**Tmem109 Voltage-gated monoatomic cation channel TMEM109 in Mus musculus (entries 1 to 153 of 307)**

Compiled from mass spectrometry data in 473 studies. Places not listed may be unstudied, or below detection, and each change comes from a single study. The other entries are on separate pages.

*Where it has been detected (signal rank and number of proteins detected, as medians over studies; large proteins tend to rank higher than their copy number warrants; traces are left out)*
* superior mesenteric artery: #91 of 2400 (1 study)
* gonadal white adipocytes: #180 of 7600 (1 study)
* subcutaneous adipose tissue: #430 of 6200 (2 studies, 360 to 500)
* extensor digitorum longus muscle: #330 of 3400 (2 studies, 260 to 400)
* skeletal muscle: #340 of 3200 (16 studies, middle half 240 to 800)
* splenic red pulp macrophages: #490 of 6400 (1 study)
* muscle-tendon junction: #390 of 3400 (1 study)
* muscle stem cells: #510 of 5900 (2 studies, 500 to 530)
* tibialis anterior muscle: #340 of 2500 (2 studies, 230 to 450)
* visceral adipose tissue: #550 of 6300 (2 studies, 410 to 690)
* E0771 cells: #580 of 6000 (1 study)
* gonadal white adipose tissue: #260 of 1000 (1 study)
* liver-recruited macrophages: #580 of 4600 (1 study)
* pancreas: #740 of 7400 (2 studies, 550 to 930)
* gonadal adipose tissue: #690 of 6400 (1 study)
* nucleus pulposus: #580 of 4300 (1 study)
* γδT17 cells: #700 of 6100 (1 study)
* marginal zone B cells: #670 of 4900 (1 study)
* gastrocnemius muscle: #560 of 3400 (5 studies, 370 to 790)
* splenic marginal zone B cells: #670 of 4900 (1 study)
* tenocytes: #760 of 6200 (1 study)
* alveolar macrophages: #630 of 4000 (1 study)
* cardiomyocytes: #760 of 5800 (2 studies, 460 to 1100)
* cornea: #340 of 1100 (1 study)
* triceps brachii muscle: #470 of 2000 (1 study)
* cone photoreceptors: #350 of 1100 (1 study)
* skeletal muscle endothelial cells: #300 of 810 (1 study)
* subcutaneous white adipose tissue: #830 of 6100 (3 studies, 330 to 2100)
* cerebral microvessels: #510 of 2300 (1 study)
* C2C12 myotubes: #750 of 4700 (2 studies, 150 to 1300)
* tendon: #660 of 3600 (1 study)
* brain endothelial cells: #610 of 3100 (5 studies, 230 to 2200)
* orthotopic ovarian tumor: #340 of 930 (1 study)
* pancreatic cancer cells: #930 of 7100 (1 study)
* skin: #580 of 2700 (3 studies, 580 to 1200)
* microglia: #880 of 6100 (8 studies, middle half 640 to 1300)
* soleus muscle: #740 of 4200 (7 studies, 200 to 1800)
* brown adipose tissue: #770 of 4500 (10 studies, middle half 590 to 990)
* paw skin: #960 of 6900 (2 studies, 860 to 1100)
* cultured microglia: #970 of 7000 (1 study)
* heart endothelial cells: #330 of 820 (1 study)
* quadriceps muscle: #660 of 3100 (3 studies, 650 to 680)
* right ventricle: #840 of 4900 (3 studies, 770 to 3000)
* intestinal smooth muscle: #380 of 960 (1 study)
* adipose tissue: #1000 of 6500 (1 study)
* saliva: #660 of 2700 (1 study)
* intestinal crypt (Paneth cell-enriched): #400 of 1000 (1 study)
* AML12 cells: #820 of 4100 (3 studies, 500 to 1300)
* circle of Willis: #810 of 4000 (1 study)
* liver sinusoidal endothelial cells: #1000 of 6500 (1 study)
* MEF cells: #930 of 5100 (1 study)
* flexor digitorum brevis muscle: #530 of 1700 (1 study)
* dorsal root ganglion: #1200 of 7900 (3 studies, 1100 to 1700)
* aorta: #880 of 4400 (3 studies, 400 to 920)
* mast cells: #1100 of 6600 (1 study)
* periodontal ligament: #280 of 460 (1 study)
* spinal cord macrophages: #1200 of 8400 (1 study)
* skeletal muscle fibers: #580 of 1800 (1 study)
* forebrain excitatory neurons: #930 of 4700 (1 study)
* Paneth cells: #940 of 4600 (1 study)
* epididymal white adipose tissue: #970 of 4800 (5 studies, 200 to 2200)
* left ventricle: #980 of 4800 (5 studies, 720 to 2500)
* J774A.1 cells: #1100 of 5900 (1 study)
* cortical GFP-negative cells: #900 of 3900 (2 studies, 650 to 1100)
* Neuro-2a cells: #1000 of 5200 (4 studies, 450 to 1600)
* prostate: #800 of 3100 (2 studies, 780 to 820)
* pancreatic islets: #1100 of 5900 (5 studies, 460 to 4700)
* intestinal epithelial cells: #1300 of 7300 (1 study)
* rod photoreceptors: #480 of 1100 (1 study)
* colon epithelium (Mus musculus with Citrobacter rodentium): #1200 of 6300 (1 study)
* back skin dermis: #660 of 1900 (1 study)
* stomach: #1300 of 7700 (3 studies, 500 to 1600)
* ear dermis: #690 of 2000 (1 study)
* intestine: #1200 of 6000 (4 studies, 610 to 1800)
* bEnd.3 cells: #1200 of 5300 (2 studies, 430 to 1900)
* lung endothelial cells: #480 of 900 (1 study)
* Paneth cells (Mus musculus with Salmonella enterica): #1100 of 4600 (1 study)
* thoracic aorta: #1400 of 7900 (1 study)
* primary hepatocytes: #1100 of 4900 (2 studies, 490 to 1800)
* T cells: #1400 of 7400 (1 study)
* B cells: #1200 of 4700 (2 studies, 620 to 1700)
* glomerulus: #1100 of 4100 (4 studies, 570 to 1600)
* heart: #1100 of 4400 (23 studies, middle half 750 to 1400)
* astrocytes: #1400 of 6200 (1 study)
* bone marrow-derived macrophages: #1400 of 6200 (8 studies, middle half 1200 to 1800)
* embryonic fibroblasts: #1400 of 6400 (18 studies, middle half 1100 to 1900)
* hepatocytes: #1300 of 5300 (4 studies, 400 to 1900)
* aortic root: #900 of 2400 (1 study)
* CD4+ T cells: #1600 of 7100 (7 studies, 810 to 2900)
* hepatoma cells: #1700 of 8600 (1 study)
* sciatic nerve: #1600 of 7000 (3 studies, 790 to 2200)
* primary myoblasts: #1200 of 4100 (1 study)
* bone marrow-derived dendritic cells: #970 of 2600 (1 study)
* trachea: #700 of 1300 (1 study)
* kidney tubules: #1500 of 6100 (2 studies, 1200 to 1800)
* RAW264.7 cells (Mus musculus with Streptococcus suis): #1000 of 2800 (1 study)
* spleen: #1700 of 7000 (10 studies, middle half 1400 to 2100)
* cerebellum: #1600 of 6500 (4 studies, 1500 to 1800)
* retina: #1300 of 4500 (7 studies, 210 to 1900)
* lung tumor: #1500 of 5500 (1 study)
* small intestine: #1600 of 6000 (2 studies, 1500 to 1600)
* natural killer cells: #1400 of 4600 (1 study)
* MutuDC cells: #1600 of 6400 (1 study)
* rectus femoris muscle: #1100 of 2700 (1 study)
* kidney glomerulus: #1900 of 8800 (1 study)
* BV-2 cells: #1700 of 7100 (2 studies, 980 to 2500)
* CD8+ T cells: #1700 of 6700 (8 studies, middle half 1500 to 2900)
* gastric epithelial cells: #1400 of 4400 (1 study)
* intestinal villus: #670 of 1000 (1 study)
* right atrium: #1600 of 5500 (2 studies, 660 to 2500)
* NIH-3T3 cells: #1500 of 4900 (5 studies, 960 to 1900)
* MII oocytes: #1500 of 5200 (2 studies, 1400 to 1600)
* thymus: #1900 of 7900 (2 studies, 1700 to 2000)
* EpH4 cells: #900 of 1800 (1 study)
* late 1-cell embryo: #1500 of 5200 (2 studies, 1200 to 1900)
* late 2-cell embryo: #1600 of 5200 (2 studies, 1200 to 1900)
* cortical cultures (Mus musculus with Human alphaherpesvirus 1): #1400 of 4100 (1 study)
* lung: #1700 of 5800 (17 studies, middle half 1000 to 2900)
* muscle: #1300 of 3500 (2 studies, 850 to 1800)
* kidney: #1700 of 5800 (18 studies, middle half 1200 to 3000)
* naive CD8+ T cells: #1600 of 4700 (2 studies, 1100 to 2000)
* left atrium: #1600 of 5300 (2 studies, 640 to 2600)
* diaphragm: #1800 of 6100 (1 study)
* calvarial osteoblasts: #1600 of 4800 (1 study)
* GT1-7 cells: #1400 of 3700 (1 study)
* lacrimal gland: #880 of 1500 (1 study)
* heart left ventricle: #1600 of 5000 (3 studies, 1000 to 1900)
* spleen B cells: #1800 of 5900 (2 studies, 1500 to 2100)
* bone marrow-derived dendritic cells (Mus musculus with Murine coronavirus): #1200 of 2600 (1 study)
* colon: #1600 of 4400 (8 studies, middle half 1400 to 1900)
* ileum: #1500 of 3800 (2 studies, 460 to 2500)
* neuroblastoma tumor: #2200 of 8200 (2 studies, 1200 to 3200)
* skin fibroblasts: #1800 of 5400 (1 study)
* submandibular gland: #1500 of 3900 (1 study)
* peritoneal macrophages: #2000 of 6800 (1 study)
* cortical cultures: #1600 of 4200 (1 study)
* liver: #1800 of 5300 (55 studies, middle half 1400 to 2600)
* tail tendon: #1200 of 2300 (1 study)
* ovary: #2100 of 6900 (2 studies, 1900 to 2300)
* colon epithelial cells: #1700 of 4700 (5 studies, 570 to 3500)
* Hepa 1-6 cells: #2000 of 6100 (2 studies, 100 to 3900)
* C2C12 cells: #2000 of 6100 (2 studies, 1800 to 2200)
* KPK cells: #1600 of 3700 (1 study)
* pancreatic epithelial cells: #1900 of 5400 (1 study)
* cancer-associated fibroblasts: #2000 of 5500 (1 study)
* large intestine: #2300 of 7300 (1 study)
* proximal colon: #2100 of 5900 (1 study)
* immortalized macrophages: #1900 of 4900 (1 study)
* MPC3 cells: #1400 of 2500 (1 study)
* RAW264.7 cells: #2000 of 5100 (4 studies, 530 to 2700)
* lens: #1600 of 3200 (1 study)
* sperm: #1800 of 4200 (3 studies, 1200 to 2200)
* hematopoietic progenitor cells: #2300 of 6600 (1 study)